Title: MRF2 – MA3 DOMAIN-CONTAINING TRANSLATION REGULATORY FACTOR 2, Arabidopsis thaliana

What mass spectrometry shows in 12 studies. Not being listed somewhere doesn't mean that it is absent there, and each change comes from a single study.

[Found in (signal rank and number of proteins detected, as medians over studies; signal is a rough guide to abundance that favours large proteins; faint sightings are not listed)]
- embryo; no. 870 of 1900 (1 study)
- whole plant; no. 2900 of 8400 (2 studies, 2800 to 3100)
- cultured cells; no. 1800 of 2800 (1 study)
- mature pollen; no. 2200 of 3700 (1 study)
- cell suspension culture; no. 2600 of 4800 (1 study)
- seedling; no. 3600 of 6100 (3 studies, 3400 to 4100)
- seed; no. 4700 of 7800 (1 study)

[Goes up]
- nitrogen starvation vs control with nitrogen, in atg7 knockout [Arabidopsis thaliana plants]: 1.7x (n=4)

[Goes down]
- imbibed (48 h) vs after-ripened seeds, monosomal fraction [seeds of Arabidopsis thaliana accession Cvi-0]: 4.4x (n=3)
- 72 h white light vs 0 h (etiolated) [whole seedlings of Arabidopsis thaliana Col-0 grown 3 days in the dark]: 3.9x (n=3)
- 96 h white light vs 0 h (etiolated) [whole seedlings of Arabidopsis thaliana Col-0 grown 3 days in the dark]: 2.9x (n=3)
- carbon starvation vs control with carbon [Arabidopsis thaliana Col-0 plants]: 2x (n=4)
- carbon starvation vs control with carbon, in atg7 knockout [Arabidopsis thaliana plants]: 1.6x (n=4)
- carbon starvation vs control with carbon, in atg8 nine-gene mutant [Arabidopsis thaliana plants]: 2x (n=4)